Dihydropyrimidine dehydrogenase (NADP(+)), chloroplastic (PYD1) in Arabidopsis thaliana

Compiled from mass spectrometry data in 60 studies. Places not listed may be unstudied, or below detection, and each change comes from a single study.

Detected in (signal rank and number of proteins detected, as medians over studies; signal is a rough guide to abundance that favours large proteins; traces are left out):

dry seed	rank 270 of 2800 (1 study)
seed	rank 220 of 1400 (3 studies, 210 to 310)
leaf epidermis	rank 600 of 3700 (1 study)
leaf epidermis (Arabidopsis thaliana with Fusarium graminearum)	rank 760 of 3600 (1 study)
root	rank 1000 of 5700 (6 studies, 490 to 1300)
seedling	rank 1000 of 3900 (20 studies, middle half 590 to 1400)
cultured cells	rank 1300 of 5100 (2 studies, 480 to 2100)
leaf	rank 1100 of 2800 (11 studies, middle half 970 to 1400)
seedling (Arabidopsis thaliana with Actinacidiphila bryophytorum)	rank 1100 of 2400 (1 study)
seedling (Arabidopsis thaliana with Actinacidiphila cocklensis)	rank 1200 of 2400 (1 study)
cell suspension culture	rank 2000 of 4800 (1 study)
shoot	rank 2000 of 4400 (5 studies, 1700 to 2700)
whole plant	rank 2100 of 4600 (5 studies, 450 to 2800)
rosette	rank 2400 of 3800 (3 studies, 1200 to 2700)

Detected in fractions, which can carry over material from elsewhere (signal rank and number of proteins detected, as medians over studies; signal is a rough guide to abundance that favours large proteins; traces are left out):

hypocotyl, cytosol	rank 160 of 2900 (1 study)
seed, monosomes	rank 400 of 6300 (1 study)
leaf, chloroplasts	rank 250 of 1400 (1 study)
seed, polysomes	rank 560 of 5300 (1 study)
cotyledon, soluble fraction	rank 350 of 1800 (1 study)

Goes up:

combined high light and chilling stress (72 h) vs control conditions, in Col-0, in rosette leaves of Arabidopsis thaliana Col-0 plants: 2.1x (n=3)
iron deficiency vs control, in rosette leaves of hydroponically grown Arabidopsis thaliana Col-0 plants: 2.1x (n=4)
simultaneous copper and iron deficiency vs control, in rosette leaves of hydroponically grown Arabidopsis thaliana Col-0 plants: 2.1x (n=4)
pNHP1 line vs wild type, in leaves of 28-day-old Arabidopsis thaliana plants: 2x (n=3)
pNHP2 line vs wild type, in leaves of 28-day-old Arabidopsis thaliana plants: 2.5x (n=3)
Cvi-0 vs Col-0, imbibed seeds, monosomal fraction, in seeds of Arabidopsis thaliana accession Cvi-0 vs seeds of Arabidopsis thaliana accession Col-0: 3x (n=3)
gun1-101 clpc1 double mutant (20 days) vs wild type (11 days), in seedlings of Arabidopsis thaliana Col-0: 1.6x (n=3)
lincomycin vs untreated, in Col-0, in 6-day-old Arabidopsis thaliana Col-0 seedlings: 2x (n=3)
proUBQ10::sfGFP-MfnG (OMY-producing) vs wild type, in shoots of 14-day-old Arabidopsis thaliana seedlings grown on MS Gelzan plates: 1.7x (n=3)
carbon starvation vs control with carbon, in Arabidopsis thaliana Col-0 plants: 2.5x (n=4)
nitrogen starvation vs control with nitrogen, in Arabidopsis thaliana Col-0 plants: 2x (n=4)
carbon starvation vs control with carbon, in atg5 knockout, in Arabidopsis thaliana plants: 2.2x (n=4)
nitrogen starvation vs control with nitrogen, in atg5 knockout, in Arabidopsis thaliana plants: 2.5x (n=4); this study has 4 more such comparisons

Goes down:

26 h vs 6 h after imbibition, in seeds of Arabidopsis thaliana Col-0: 1.6x (n=3)
48 h vs 26 h after imbibition, in seeds of Arabidopsis thaliana Col-0: 1.6x (n=3)
72 h white light vs 0 h (etiolated), in whole seedlings of Arabidopsis thaliana Col-0 grown 3 days in the dark: 1.8x (n=3)
96 h white light vs 0 h (etiolated), in whole seedlings of Arabidopsis thaliana Col-0 grown 3 days in the dark: 2x (n=3)

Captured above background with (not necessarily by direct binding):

Turbo-FMT pull-down vs Turbo-YFP pull-down, in streptavidin pull-downs of biotinylated proteins from Arabidopsis thaliana seedlings: quantified only in Turbo-FMT (n=3)